**TG 49:3**

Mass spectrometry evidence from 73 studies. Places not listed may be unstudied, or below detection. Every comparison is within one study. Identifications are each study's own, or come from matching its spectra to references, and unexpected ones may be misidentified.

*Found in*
blood plasma (Homo sapiens) — 15 studies
liver (Mus musculus) — 7 studies
blood serum (Homo sapiens) — 6 studies
blood plasma (Rattus norvegicus) — 4 studies
subcutaneous adipose tissue (Homo sapiens) — 3 studies
feces (Homo sapiens) — 3 studies
sciatic nerve (Mus musculus) — 3 studies
blood plasma (Mus musculus) — 3 studies
visceral adipose tissue (Homo sapiens) — 2 studies
Huh-7 Lok cells (Homo sapiens) — 2 studies
liver (Homo sapiens) — 2 studies
cecal contents (Mus musculus) — 2 studies
lung airways (Mus musculus) — 2 studies
heart (Mus musculus) — 2 studies
eggs (Aedes albopictus) — 1 study
bulb (Allium sativum) — 1 study
duodenum (Canis lupus familiaris) — 1 study
ileum (Canis lupus familiaris) — 1 study
head (Drosophila melanogaster) — 1 study
adipocytes (Homo sapiens) — 1 study
Huh7 cells (Homo sapiens) — 1 study
GSC 8-11 cells (Homo sapiens) — 1 study
pancreatic cyst fluid (Homo sapiens) — 1 study
K562 cells (Homo sapiens) — 1 study
tongue (Homo sapiens) — 1 study
breast milk (Homo sapiens) — 1 study
22Rv1 cells (Homo sapiens) — 1 study
thyroid (Homo sapiens) — 1 study
aortic valve (Homo sapiens) — 1 study
Hep3B cells (Homo sapiens) — 1 study
dorsal root ganglion (Mus musculus) — 1 study
macrophages (Mus musculus) — 1 study
skeletal muscle (Mus musculus) — 1 study
cecum (Mus musculus) — 1 study
cecum (Mus musculus with Bacteroides thetaiotaomicron) — 1 study
kidney (Mus musculus) — 1 study
inguinal adipose tissue (Mus musculus) — 1 study
perigonadal adipose tissue (Mus musculus) — 1 study
MC38 tumor (Mus musculus) — 1 study
visceral adipose tissue (Mus musculus) — 1 study
cerebral cortex (Mus musculus) — 1 study
portal vein plasma (Mus musculus) — 1 study
supraspinatus muscle (Rattus norvegicus) — 1 study
distal colon (Rattus norvegicus) — 1 study
colon (Rattus norvegicus) — 1 study
intestinal neoplasm (Rattus norvegicus) — 1 study
gastrocnemius muscle (Rattus norvegicus) — 1 study
heart (Rattus norvegicus) — 1 study
kidney (Rattus norvegicus) — 1 study
lung (Rattus norvegicus) — 1 study
liver (Rattus norvegicus) — 1 study
feces (microbial community with Homo sapiens) — 1 study

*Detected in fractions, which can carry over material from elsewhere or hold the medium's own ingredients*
culture medium (Homo sapiens) — 1 study
blood plasma, lipoprotein fractions (Mus musculus) — 1 study
cultured cells, culture medium (Veillonella parvula) — 1 study

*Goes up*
saturated fat diet (4 weeks) vs baseline — blood plasma from adult women — 2× (n=7)
enteral nutrition diet vs omnivore diet, day 5 — blood plasma of healthy adult volunteers — 2× (n=9)
after meal vs before meal, high-fat diet — blood plasma of rats fed a high-fat diet — 2.2× (n=10)
fish oil vs no fish oil, without tumor — distal colon of rats — 2.3× (n=3)
high-fat diet vs control diet, at 24 weeks — dorsal root ganglia of male C57BL/6 mice — 1.7× (n=10)
PFOA vs vehicle — liver of male humanized PPARa mice — 7.7× (n=5)
maternal high-fat diet vs maternal control diet, offspring on control diet — liver of adult male C57BL/6 mice — 4.4× (n=5)
high-fat diet for mother and offspring vs control diet for both — liver of adult male C57BL/6 mice — 11× (n=4)
ozone vs filtered air, saline-sensitized — microdissected lung airways of adult male BALB/c mice — 1.6× (n=8)
10 days after rotator cuff tear vs before tear — left supraspinatus muscle of rats — 3× (n=5)
60 days after rotator cuff tear vs before tear — left supraspinatus muscle of rats — 4.8× (n=5)

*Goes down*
high-fat diet vs control diet, at 16 weeks — blood plasma of male C57BL/6 mice — 4.2× (n=10)
high-fat diet vs control diet, at 24 weeks — blood plasma of male C57BL/6 mice — 2.4× (n=8)
vegan diet vs omnivore diet, day 5 — blood plasma of healthy adult volunteers — 4.3× (n=9)
high-fat diet vs low-fat control diet, before meal — blood plasma of rats fed a high-fat diet vs blood plasma of rats fed a low-fat control diet — 3.9× (n=10)
high-fat diet vs low-fat control diet, after meal — blood plasma of rats fed a high-fat diet vs blood plasma of rats fed a low-fat control diet — 2.1× (n=10)
high-fat diet (placebo water) vs chow diet — cecal contents of C57BL/6J mice — quantified only in B6 chow (n=3)
diet reversal to 10% fat vs continued high-fat diet, at 24 weeks — dorsal root ganglia of male C57BL/6 mice — 2.3× (n=10)
exclusive enteral nutrition diet vs omnivore diet — stool of healthy adult volunteers — 1.9× (n=10)
macrophage Hif1a knockout vs wild type, maternal high-fat diet and control diet for offspring — liver of adult male C57BL/6 mice — 5.9× (n=5)
house dust mite sensitization vs saline, filtered air — microdissected lung airways of adult male BALB/c mice — 1.8× (n=8)